yugG (Uncharacterized HTH-type transcriptional regulator YugG) in Bacillus subtilis

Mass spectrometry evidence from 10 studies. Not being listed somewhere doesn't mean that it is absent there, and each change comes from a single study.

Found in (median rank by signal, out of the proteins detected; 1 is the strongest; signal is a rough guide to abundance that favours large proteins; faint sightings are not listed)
cultured cells; no. 430 of 1700 (8 studies, middle half 390 to 460)
pellicle biofilm; no. 580 of 2500 (1 study)
spores and germinating cells; no. 730 of 1500 (1 study)

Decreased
Bacillus subtilis 168 cells grown in LB | ymcA deletion vs wild type, late exponential phase | 2.2x (n=4)
pellicle biofilm of Bacillus subtilis NCIB 3610 | 20 h vs 8 h of biofilm growth | 1.6x (n=3)
pellicle biofilm of Bacillus subtilis NCIB 3610 | 32 h vs 8 h of biofilm growth | 1.7x (n=3)